PARP9, Poly(ADP-ribose) polymerase family member 9, Sus scrofa

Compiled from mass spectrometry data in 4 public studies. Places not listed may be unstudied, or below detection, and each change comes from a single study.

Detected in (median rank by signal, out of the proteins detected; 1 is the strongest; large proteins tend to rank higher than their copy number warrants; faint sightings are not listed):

  pancreatic ductal organoids | no. 1600 of 8300 (1 study)
  pancreas | no. 2600 of 6900 (1 study)
  cecum | no. 2100 of 3500 (1 study)
  duodenum | no. 2300 of 3500 (1 study)
  proximal colon | no. 2400 of 3500 (1 study)
  lung | no. 3500 of 6100 (1 study)